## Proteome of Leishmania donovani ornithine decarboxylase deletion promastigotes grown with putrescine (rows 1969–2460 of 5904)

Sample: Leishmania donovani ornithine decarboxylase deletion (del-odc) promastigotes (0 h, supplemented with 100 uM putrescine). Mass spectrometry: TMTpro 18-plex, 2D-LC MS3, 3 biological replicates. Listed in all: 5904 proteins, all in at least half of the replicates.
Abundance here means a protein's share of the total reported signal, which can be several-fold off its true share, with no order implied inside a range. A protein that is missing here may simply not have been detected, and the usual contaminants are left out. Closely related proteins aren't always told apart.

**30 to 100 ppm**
gene	protein_name
LDBPK_010190	cwf21 domain-containing protein
LDBPK_010330	Poly(A) export protein, putative
LDBPK_010370	PH-like domain-containing protein
LDBPK_010660	HSP70-like protein
LDBPK_020020	Cytochrome b-domain protein, putative
LDBPK_020090	Exportin-T
LDBPK_020230	Small GTP binding protein rab6-like protein
LDBPK_020620	Hypothetical_protein_conserved
LDBPK_020670	Cilia- and flagella-associated protein 58 central coiled coil domain-containing protein
LDBPK_030050	tRNA(Phe) (4-demethylwyosine(37)-C(7)) aminocarboxypropyltransferase
LDBPK_030210	Uncharacterized protein
LDBPK_030860	Uncharacterized protein
LDBPK_040020	MMS19 nucleotide excision repair protein
LDBPK_040250	Uncharacterized protein
LDBPK_040270	Adenosine monophosphate deaminase, putative
LDBPK_040510	Huntingtin interacting protein (HIP), putative
LDBPK_040690	Axonemal dynein light chain, putative
LDBPK_050090	Nudix hydrolase domain-containing protein
LDBPK_050190	C3H1-type domain-containing protein
LDBPK_050280	Very-long-chain (3R)-3-hydroxyacyl-CoA dehydratase
LDBPK_050340	Uncharacterized protein
LDBPK_050400	Structural maintenance of chromosomes protein
LDBPK_050520	Nuclear receptor binding factor-like protein
LDBPK_050580	Uncharacterized protein
LDBPK_050740	Uncharacterized protein
LDBPK_050750	tRNA 4-demethylwyosine synthase (AdoMet-dependent)
LDBPK_050780	Uncharacterized protein
LDBPK_050980	NADH dehydrogenase [ubiquinone] flavoprotein 1, mitochondrial
LDBPK_060110	Uncharacterized protein
LDBPK_060250	Leucine zipper transcription factor-like protein 1
LDBPK_060460	Tetratricopeptide repeat family protein
LDBPK_060510	Uncharacterized protein
LDBPK_060730	C2 domain-containing protein
LDBPK_060860	Lipin, putative
LDBPK_060980	Glutamine--fructose-6-phosphate transaminase (isomerizing)
LDBPK_061080	Uncharacterized protein
LDBPK_061160	Uncharacterized protein
LDBPK_061210	Nuclear transport factor 2 protein(NFT2), putative
LDBPK_070220	Uncharacterized protein
LDBPK_070230	Golgi/lysosome glycoprotein, putative
LDBPK_070530	DHC_N2 domain-containing protein
LDBPK_070620	Uncharacterized protein
LDBPK_070930	Phosphoacetylglucosamine mutase
LDBPK_071000	Ubiquitin-conjugating enzyme e2, putative
LDBPK_071240	RNA-editing complex protein, putative
LDBPK_071250	Guanine nucleotide-binding protein subunit beta-like protein
LDBPK_080070	ASCH domain-containing protein
LDBPK_080080	ATP-dependent RNA helicase eIF4A
LDBPK_080230	Ubiquitin-activating enzyme-like protein
LDBPK_080240	ABC1 domain-containing protein
LDBPK_080460	Signal peptidase I
LDBPK_080930	Uncharacterized protein
LDBPK_081190	Uncharacterized protein
LDBPK_081680	Mitochondrial carrier protein, putative
LDBPK_090020	Uncharacterized protein
LDBPK_090030	Uncharacterized protein
LDBPK_090370	Uncharacterized protein
LDBPK_090520	Serine/threonine-protein phosphatase
LDBPK_090530	Uncharacterized protein
LDBPK_090580	Leucine-rich repeat protein, putative
LDBPK_090650	Cyclin 1, putative
LDBPK_090770	Cleavage and polyadenylation specificity factor 30 kDa subunit, putative
LDBPK_090850	Kinetoplast-associated protein-like protein
LDBPK_090900	Ras family protein-like protein
LDBPK_091010	Uncharacterized protein
LDBPK_091040	Uncharacterized protein
LDBPK_091170	Uncharacterized protein
LDBPK_091210	Uncharacterized protein
LDBPK_091550	Sulfurtransferase
LDBPK_091570	Cytochrome b5-like, putative
LDBPK_091610	Leucine Rich repeat family protein
LDBPK_100140	Uncharacterized protein
LDBPK_100160	Leucine-rich repeat protein, putative
LDBPK_100240	Uncharacterized protein
LDBPK_100300	Uncharacterized protein
LDBPK_100410	Folate/biopterin transporter, putative
LDBPK_100580	Uncharacterized protein
LDBPK_100610	Zinc binding dehydrogenase-like protein
LDBPK_100640	Uncharacterized protein
LDBPK_100650	ABC1 domain-containing protein
LDBPK_100910	Nucleolar protein 16
LDBPK_101020	Uncharacterized protein
LDBPK_101040	Uncharacterized protein
LDBPK_101090	Nucleoside phosphorylase-like protein
LDBPK_101120	CH_2 domain-containing protein
LDBPK_101390	Uncharacterized protein
LDBPK_101410	Uncharacterized protein
LDBPK_101420	Uncharacterized protein
LDBPK_110070	Uncharacterized protein
LDBPK_110140	PSP1 C-terminal domain-containing protein
LDBPK_110220	4a-hydroxytetrahydrobiopterin dehydratase
LDBPK_110310	Uncharacterized protein
LDBPK_110860	Sister chromatid cohesion protein
LDBPK_111350	Uncharacterized protein
LDBPK_111360	TRUD domain-containing protein
LDBPK_120040	Small ribosomal subunit protein mS29
LDBPK_120070	Uncharacterized protein
LDBPK_120090	Uncharacterized protein
LDBPK_120100	Ornithine decarboxylase, putative
LDBPK_120110	FYVE-type domain-containing protein
LDBPK_120130	Protein kinase domain-containing protein
LDBPK_120500	Uncharacterized protein
LDBPK_120660	Uncharacterized protein
LDBPK_130240	DUF4200 domain-containing protein
LDBPK_130440	Uncharacterized protein
LDBPK_130500	Glucosamine 6-phosphate N-acetyltransferase
LDBPK_130550	RING-type E3 ubiquitin transferase
LDBPK_130620	Ubiquitin-like protein
LDBPK_130880	Uncharacterized protein
LDBPK_131040	AB hydrolase-1 domain-containing protein
LDBPK_131100	Uncharacterized protein
LDBPK_131230	Uncharacterized protein
LDBPK_131270	Sin-like protein conserved region family protein
LDBPK_131280	Transmembrane 9 superfamily member
LDBPK_131300	Uncharacterized protein
LDBPK_140030	Uncharacterized protein
LDBPK_140530	HYPK_UBA domain-containing protein
LDBPK_141050	ADP/ATP translocase
LDBPK_141120	Ubiquinone biosynthesis protein
LDBPK_141270	Bifunctional NAD(P)H-hydrate repair enzyme
LDBPK_141290	FCP1 homology domain-containing protein
LDBPK_141550	Vac14_Fig4_bd domain-containing protein
LDBPK_150240	Serine/threonine-protein phosphatase
LDBPK_150290	Uncharacterized protein
LDBPK_150460	Uncharacterized protein
LDBPK_150610	Uncharacterized protein
LDBPK_150710	Uncharacterized protein
LDBPK_151080	Solanesyl-diphosphate synthase, putative
LDBPK_151210	Inositol/phosphatidylinositol phosphatase, putative
LDBPK_160320	tRNA (guanine(37)-N1)-methyltransferase
LDBPK_160680	DNA-(apurinic or apyrimidinic site) endonuclease
LDBPK_161100	Ubiquitin-fold modifier 1
LDBPK_161470	Uncharacterized protein
LDBPK_161580	Uncharacterized protein
LDBPK_161590	Uncharacterized protein
LDBPK_161760	Clu domain-containing protein
LDBPK_170060	Uncharacterized protein
LDBPK_170080	ADP-ribosylation factor, putative
LDBPK_170260	Cilia- and flagella-associated protein 206
LDBPK_170320	NADH-ubiquinone oxidoreductase, mitochondrial, putative
LDBPK_170410	Cytidine deaminase-like protein
LDBPK_170470	Putative N6-adenine methyltransferase family protein
LDBPK_170850	Myb-like DNA-binding domain containing protein, putative
LDBPK_170860	Uncharacterized protein
LDBPK_171140	Hydrolase-like protein
LDBPK_171150	Hydrolase-like protein
LDBPK_171480	Protein SDA1
LDBPK_171510	Inositol-1-monophosphatase
LDBPK_180200	UDP-galactopyranose mutase
LDBPK_180470	Guanine nucleotide-binding protein subunit beta-like protein
LDBPK_180540	Transmembrane protein 135 N-terminal domain-containing protein
LDBPK_180570	Abnormal spindle-like microcephaly-associated protein ASH domain-containing protein
LDBPK_180790	DNA-directed RNA polymerase II, putative
LDBPK_180800	Uncharacterized protein
LDBPK_181160	RING-type E3 ubiquitin transferase
LDBPK_181250	Pre-RNA processing PIH1/Nop17 family protein
LDBPK_181570	
LDBPK_181630	Uncharacterized protein
LDBPK_190170	Mitogen activated protein kinase, putative
LDBPK_190210	Polyprenyl synthase, putative
LDBPK_190350	Lipoyl synthase, mitochondrial
LDBPK_190400	Synaptobrevin-type transport protein, putative
LDBPK_190550	Calponin-homology (CH) domain-containing protein
LDBPK_190620	Uncharacterized protein
LDBPK_190740	Vacuolar protein-sorting-associated protein 36
LDBPK_191080	Uncharacterized protein
LDBPK_191220	Uncharacterized protein
LDBPK_191380	Phosphatidic acid phosphatase protein-like protein
LDBPK_191570	Choline/Carnitine o-acyltransferase-like protein
LDBPK_200020	Guanine nucleotide-binding protein subunit beta-like protein
LDBPK_200140	MORN repeat family protein
LDBPK_200310	Protein-serine/threonine kinase
LDBPK_200490	Ribosomal RNA-processing protein 8
LDBPK_200610	RWD domain-containing protein
LDBPK_201140	Non-specific serine/threonine protein kinase
LDBPK_201680	Uncharacterized protein
LDBPK_201750	Pentatricopeptide repeat domain family protein
LDBPK_210180	DNA topoisomerase
LDBPK_210250	Uncharacterized protein
LDBPK_210350	Uncharacterized protein
LDBPK_210370	Uncharacterized protein
LDBPK_210570	Uncharacterized protein
LDBPK_210580	WD domain, G-beta repeat family protein
LDBPK_210720	Cytosolic Fe-S cluster assembly factor NUBP1 homolog
LDBPK_210850	Uncharacterized protein
LDBPK_211560	Uncharacterized protein
LDBPK_211610	Uncharacterized protein
LDBPK_211840	Metaxin glutathione S-transferase domain-containing protein
LDBPK_211860	Choline dehydrogenase, like protein
LDBPK_211930	Nodulin-like domain-containing protein
LDBPK_211980	Uncharacterized protein
LDBPK_212230	BolA-like protein, putative
LDBPK_220020	BAG domain-containing protein
LDBPK_220040	Uncharacterized protein
LDBPK_220140	zf-Tim10_DDP domain-containing protein
LDBPK_220200	SEP domain-containing protein
LDBPK_220270	DNA primase
LDBPK_220810	Uncharacterized protein
LDBPK_221010	Gamma-glutamylcyclotransferase
LDBPK_221060	Translation initiation factor IF-2, putative
LDBPK_221300	Peptidyl-prolyl cis-trans isomerase
LDBPK_221450	Ser/thr protein phosphatase, putative
LDBPK_230130	Uncharacterized protein
LDBPK_230190	Uncharacterized protein
LDBPK_230420	Uncharacterized protein
LDBPK_230670	Galactose oxidase, central domain family protein
LDBPK_230820	Spliceosomal U5 snRNP-specific protein, putative
LDBPK_230840	Oxidoreductase-like protein
LDBPK_231180	Uncharacterized protein
LDBPK_231410	Uncharacterized protein
LDBPK_231770	Uncharacterized protein
LDBPK_231800	V-SNARE domain-containing protein
LDBPK_231890	Leucine Rich repeat/Leucine Rich Repeat, putative
LDBPK_231950	Pre-mRNA-splicing factor Syf1-like N-terminal HAT-repeats domain-containing protein
LDBPK_240020	Clathrin coat assembly protein, putative
LDBPK_240090	DUF3592 domain-containing protein
LDBPK_240110	Cap-specific mRNA (nucleoside-2'-O-)-methyltransferase
LDBPK_240320	Uncharacterized protein
LDBPK_240400	TPR repeat family protein
LDBPK_240610	Npa1 domain-containing protein
LDBPK_240930	DNA replication licensing factor MCM5
LDBPK_241370	Uncharacterized protein
LDBPK_241470	Kinesin, putative
LDBPK_241550	WD_domain_G-beta_repeat_putative/Pfam:PF00400
LDBPK_241640	RRM domain-containing protein
LDBPK_241860	RRM domain-containing protein
LDBPK_242030	Uncharacterized protein
LDBPK_242340	Fatty-acid desaturase, putative
LDBPK_242350	Guanine nucleotide-binding protein subunit beta-like protein
LDBPK_250530	RNA-binding protein, putative
LDBPK_251040	Fe2OG dioxygenase domain-containing protein
LDBPK_251130	MGT2 magnesium transporter
LDBPK_251360	Serine/threonine-protein phosphatase
LDBPK_251450	DNA polymerase delta subunit 2, putative
LDBPK_251640	Casein kinase I, putative
LDBPK_251720	EFP_N domain-containing protein
LDBPK_251750	Uncharacterized protein
LDBPK_251800	Uncharacterized protein
LDBPK_251940	TPM_phosphatase domain-containing protein
LDBPK_251980	Phosphopantothenate--cysteine ligase, putative
LDBPK_252020	Uncharacterized protein
LDBPK_252210	Translation initiation factor eIF3 subunit family protein
LDBPK_252430	Uncharacterized protein
LDBPK_260180	Nfu_N domain-containing protein
LDBPK_260490	Uncharacterized protein
LDBPK_260530	Uncharacterized protein
LDBPK_260550	ApaG domain-containing protein
LDBPK_261120	Mitochondrial RNA binding complex 1 subunit, putative
LDBPK_261160	Uncharacterized protein
LDBPK_261170	Uncharacterized protein
LDBPK_261230	Uncharacterized protein
LDBPK_261340	Uncharacterized protein
LDBPK_261390	J domain-containing protein
LDBPK_261460	Component of oligomeric Golgi complex 7
LDBPK_261470	Transmembrane protein
LDBPK_262060	Protein kinase domain-containing protein
LDBPK_262090	Uncharacterized protein
LDBPK_262160	FtsJ domain-containing protein
LDBPK_262260	Uncharacterized protein
LDBPK_262310	Uncharacterized protein
LDBPK_262390	HECT-domain (Ubiquitin-transferase) family protein
LDBPK_262420	Peroxisomal membrane protein 4, putative
LDBPK_262440	MATH domain-containing protein
LDBPK_262590	Uncharacterized protein
LDBPK_262740	Glutamate 5-kinase, putative
LDBPK_270320	TIP120 domain-containing protein
LDBPK_270450	Uncharacterized protein
LDBPK_270580	Reductase, putative
LDBPK_270600	Stress-response A/B barrel domain-containing protein
LDBPK_270680	Carbohydrate-binding/sugar hydrolysis domain-containing protein
LDBPK_270840	ATP-binding cassette protein subfamily A, member 9, putative
LDBPK_271090	Translation initiation factor eIF2B subunit-like protein, putative
LDBPK_271380	Cyclic nucleotide-binding domain-containing protein
LDBPK_271590	C3H1-type domain-containing protein
LDBPK_271880	Uncharacterized protein
LDBPK_272170	Uncharacterized protein
LDBPK_272390	3-oxoacyl-(Acyl-carrier protein) reductase-like protein
LDBPK_272450	Uncharacterized protein
LDBPK_280050	NYD-SP28 domain-containing protein
LDBPK_280280	Carbonic anhydrase-like protein
LDBPK_280430	Uncharacterized protein
LDBPK_280790	Hypothetical_protein_conserved
LDBPK_280840	PAP-associated domain-containing protein
LDBPK_280940	DNA replication licensing factor MCM2
LDBPK_281340	SGL domain-containing protein
LDBPK_281420	ATP-dependent RNA helicase, putative
LDBPK_281680	Uncharacterized protein
LDBPK_281720	Kelch motif/Galactose oxidase, central domain containing protein, putative
LDBPK_281760	DUF3342 domain-containing protein
LDBPK_282030	p21-C-terminal region-binding protein, putative
LDBPK_282040	Uncharacterized protein
LDBPK_282100	Ribose 5-phosphate isomerase, putative
LDBPK_282230	C2 domain-containing protein
LDBPK_282330	Uncharacterized protein
LDBPK_282620	Uncharacterized protein
LDBPK_282860	MsrB domain-containing protein
LDBPK_282870	Serine/threonine-protein phosphatase
LDBPK_282900	Uncharacterized protein
LDBPK_283120	Uncharacterized protein
LDBPK_290250	Non-specific serine/threonine protein kinase
LDBPK_290350	Uncharacterized protein
LDBPK_290400	RNA binding protein, putative
LDBPK_290440	Uncharacterized protein
LDBPK_290920	Guanine deaminase
LDBPK_291320	Sec16_C domain-containing protein
LDBPK_291550	1-phosphatidylinositol 4-kinase
LDBPK_291680	Glutamamyl carboxypeptidase, putative
LDBPK_291960	Uncharacterized protein
LDBPK_292100	Uncharacterized protein
LDBPK_292320	LRRcap domain-containing protein
LDBPK_292500	Kinesin, putative
LDBPK_292700	Doublecortin domain-containing protein
LDBPK_292820	Beta_helix domain-containing protein
LDBPK_300100	Guanine nucleotide-binding protein subunit beta-like protein
LDBPK_300360	Transmembrane 9 superfamily member
LDBPK_300370	Mitogen-activated protein kinase
LDBPK_300420	Guanine nucleotide-binding protein subunit beta-like protein
LDBPK_300460	Eukaryotic translation initiation factor 4e, putative
LDBPK_300590	Spliceosome-associated protein, putative
LDBPK_300730	Fumarylacetoacetate (FAA) hydrolase family protein
LDBPK_301060	Protein kinase, putative
LDBPK_301420	Non-specific serine/threonine protein kinase
LDBPK_301550	Flavoprotein domain-containing protein
LDBPK_301780	Protein kinase, putative
LDBPK_302620	Replication factor C, subunit 2, putative
LDBPK_302660	Uncharacterized protein
LDBPK_303310	Uncharacterized protein
LDBPK_303570	S-adenosylmethionine synthetase
LDBPK_303620	Mago nashi-like protein,putative
LDBPK_303630	Zinc finger-domain protein, putative
LDBPK_303650	40S ribosomal protein S14
LDBPK_310050	Uncharacterized protein
LDBPK_310110	Probable tRNA N6-adenosine threonylcarbamoyltransferase
LDBPK_310120	FG-GAP repeat protein, putative
LDBPK_310140	Uncharacterized protein
LDBPK_310770	Tir chaperone protein (CesT) family protein
LDBPK_310810	C2 domain protein, putative
LDBPK_310820	C2 domain protein, putative
LDBPK_310890	Ras-like small GTPases, putative
LDBPK_310990	Uncharacterized protein
LDBPK_311400	Uncharacterized protein
LDBPK_311410	Uncharacterized protein
LDBPK_311430	Uncharacterized protein
LDBPK_312190	tRNA_lig_CPD domain-containing protein
LDBPK_312530	Uncharacterized protein
LDBPK_312650	Ubiquinol-cytochrome-c reductase-like protein
LDBPK_312830	Uncharacterized protein
LDBPK_313050	Squalene synthase
LDBPK_313090	SMK-1 domain-containing protein
LDBPK_313180	Iron/zinc transporter protein-like protein
LDBPK_320140	Armadillo/beta-catenin-like repeat family protein
LDBPK_320270	Protein kinase, putative
LDBPK_320430	Kinesin motor domain-containing protein
LDBPK_320650	Uncharacterized protein
LDBPK_321110	Vacuolar protein sorting-associated protein 29
LDBPK_321270	PPR repeat family protein
LDBPK_321290	ADP-ribosylation factor GTPase activating protein 1, putative
LDBPK_321490	Uncharacterized protein
LDBPK_321750	NAD+ synthase, putative
LDBPK_321810	Coatomer subunit epsilon
LDBPK_321840	Uncharacterized protein
LDBPK_321920	Superoxide dismutase
LDBPK_322040	Uncharacterized protein
LDBPK_322130	DUF3456 domain-containing protein
LDBPK_322150	Cop-coated vesicle membrane protein p24, putative
LDBPK_322260	RRM domain-containing protein
LDBPK_322540	Cytochrome-b5 reductase, putative
LDBPK_322630	Uncharacterized protein
LDBPK_322920	Uncharacterized protein
LDBPK_322950	RNA-binding protein, putative
LDBPK_323010	Phosphatidate cytidylyltransferase
LDBPK_323350	IQ calmodulin-binding motif family protein
LDBPK_323490	Uncharacterized protein
LDBPK_324010	Uncharacterized protein
LDBPK_330220	Uncharacterized protein
LDBPK_330670	Uncharacterized protein
LDBPK_330730	Sterol C-24 reductase, putative
LDBPK_331090	Uncharacterized protein
LDBPK_331230	Uncharacterized protein
LDBPK_331300	Guanine nucleotide-binding protein subunit beta-like protein
LDBPK_331460	Uncharacterized protein
LDBPK_331540	RRM domain-containing protein
LDBPK_331810	Protein kinase, putative
LDBPK_331820	ANAPC5 domain-containing protein
LDBPK_332010	Charged multivesicular body protein 1a
LDBPK_332160	Hypothetical_protein_conserved
LDBPK_332240	HIT-type domain-containing protein
LDBPK_332350	CFAP91 domain-containing protein
LDBPK_332410	MYND-type domain-containing protein
LDBPK_332560	Uncharacterized protein
LDBPK_332810	GRIP domain-containing protein
LDBPK_332840	DNA replication licensing factor MCM3
LDBPK_332910	Ubiquitin-conjugating enzyme, putative
LDBPK_333420	Fatty acid desaturase, putative
LDBPK_340220	Uncharacterized protein
LDBPK_340240	GOLD domain-containing protein
LDBPK_340270	Uncharacterized protein
LDBPK_340380	DNA-directed RNA polymerase subunit
LDBPK_340640	Uncharacterized protein
LDBPK_340780	CBF domain-containing protein
LDBPK_341070	Myosin IB heavy chain, putative
LDBPK_341130	Mitochondrial ATP-dependent zinc metallopeptidase, putative
LDBPK_341440	BCS1 N terminal/ATPase family associated with various cellular activities (AAA), putative
LDBPK_341660	Ubiquitin-conjugating enzyme, putative
LDBPK_341950	Dual specificity protein phosphatase, putative
LDBPK_342010	Galactose oxidase, central domain family protein
LDBPK_342190	Alpha-1,3/1,6-mannosyltransferase ALG2
LDBPK_342280	Uncharacterized protein
LDBPK_342430	Acyl-CoA binding protein, putative
LDBPK_342560	Gpi transamidase component, putative
LDBPK_343240	Uncharacterized protein
LDBPK_343470	50S ribosomal protein L13-like protein
LDBPK_343580	Phosphomannomutase-like protein
LDBPK_343630	Uncharacterized protein
LDBPK_343790	HECT domain-containing protein
LDBPK_343800	AP-1 complex subunit gamma
LDBPK_343860	Geranylgeranyl transferase type-2 subunit beta
LDBPK_343920	GRIP domain-containing protein
LDBPK_350320	Serine palmitoyltransferase, putative
LDBPK_350390	Uncharacterized protein
LDBPK_350860	Uncharacterized protein
LDBPK_351050	Cupin_5 domain-containing protein
LDBPK_351200	NADH-dependent fumarate reductase, putative
LDBPK_351350	Iron-sulfur assembly protein 2, putative
LDBPK_351700	RNA 3'-terminal phosphate cyclase, putative
LDBPK_351770	Uncharacterized protein
LDBPK_352670	Uncharacterized protein
LDBPK_352780	Acyl-CoA dehydrogenase, putative
LDBPK_352900	RNA polymerase-associated protein LEO1
LDBPK_353120	Uncharacterized protein
LDBPK_353160	Uncharacterized protein
LDBPK_353270	Uncharacterized protein
LDBPK_353610	CRAL-TRIO domain-containing protein
LDBPK_353740	Peroxisomal biogenesis factor 11 (PEX11) family protein
LDBPK_353890	30S Ribosomal protein S17-like protein
LDBPK_354080	ATP-dependent RNA helicase, putative
LDBPK_354230	Uncharacterized protein
LDBPK_354330	FYVE-type domain-containing protein
LDBPK_354580	Uncharacterized protein
LDBPK_354640	Uncharacterized protein
LDBPK_354930	Protein FAM184A/B N-terminal domain-containing protein
LDBPK_354980	Tubulin tyrosine ligase, putative
LDBPK_355200	tRNA (guanine-N(7)-)-methyltransferase
LDBPK_360040	N-acetylglucosamine-6-phosphate deacetylase-like protein
LDBPK_360230	SET domain protein, putative
LDBPK_360470	Uncharacterized protein
LDBPK_360590	Ubiquitin-like protein, putative
LDBPK_361100	Uncharacterized protein
LDBPK_361190	Uncharacterized protein
LDBPK_361220	Memo-like family protein
LDBPK_361230	Uncharacterized protein
LDBPK_361400	PARP-type domain-containing protein
LDBPK_361430	Uncharacterized protein
LDBPK_361560	Uncharacterized protein
LDBPK_361740	tRNA pseudouridine synthase A, putative
LDBPK_361890	Uncharacterized protein
LDBPK_361900	Ras-like small GTPases, putative
LDBPK_361920	DEAD box RNA helicase, putative
LDBPK_362050	Mismatch repair protein MSH8, putative
LDBPK_362360	Vacuolar protein sorting-associated protein 45-like protein
LDBPK_362450	Glucokinase
LDBPK_362530	EF-hand domain-containing protein
LDBPK_362610	Hypothetical_protein_conserved
LDBPK_362680	Uncharacterized protein
LDBPK_362770	Uncharacterized protein
LDBPK_363200	Uncharacterized protein
LDBPK_363280	Peptidyl-prolyl cis-trans isomerase
LDBPK_363540	Uncharacterized protein
LDBPK_363650	Uncharacterized protein
LDBPK_363820	Uncharacterized protein
LDBPK_363880	Uncharacterized protein
LDBPK_364000	Aminomethyltransferase
LDBPK_364320	Uncharacterized protein
LDBPK_364360	Dynein regulatory complex protein 9
LDBPK_364490	Pre-mRNA-splicing factor Syf1-like N-terminal HAT-repeats domain-containing protein
LDBPK_364620	ATP-dependent RNA helicase eIF4A
LDBPK_364810	WD domain, G-beta repeat family protein
LDBPK_364850	RNA-editing substrate-binding complex 6 protein domain-containing protein
LDBPK_365280	Uncharacterized protein
LDBPK_365310	Uncharacterized protein
LDBPK_365390	MI domain-containing protein
LDBPK_365770	PCIF1_WW domain-containing protein
LDBPK_365900	DUF3456 domain-containing protein
LDBPK_366030	tRNA (adenine(58)-N(1))-methyltransferase non-catalytic subunit TRM6
LDBPK_366250	Stage V sporulation family protein
LDBPK_366310	Uncharacterized protein
LDBPK_366590	Uncharacterized protein
LDBPK_366600	Ubiquitin-protein ligase, putative
LDBPK_366780	Ubiquitin fusion degradation protein, putative
LDBPK_366900	Uncharacterized protein
LDBPK_367200	EVE domain-containing protein
NTH1	Endonuclease III homolog